DRP2, Dystrophin-related protein 2 in Homo sapiens

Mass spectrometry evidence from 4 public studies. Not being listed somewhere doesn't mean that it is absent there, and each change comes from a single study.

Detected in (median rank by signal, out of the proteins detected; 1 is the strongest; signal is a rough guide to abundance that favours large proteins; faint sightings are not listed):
- trigeminal ganglion: rank 580 of 2300 (1 study)
- melanoma: rank 2900 of 7300 (1 study)
- Merkel cell carcinoma xenograft tumor (Homo sapiens with Mus musculus): rank 7100 of 11000 (1 study)

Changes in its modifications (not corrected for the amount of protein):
- S495 phosphorylation (Q13474): 10% serum (10 min) vs untreated — human DLD-1 cells — 2.2x lower (n=4)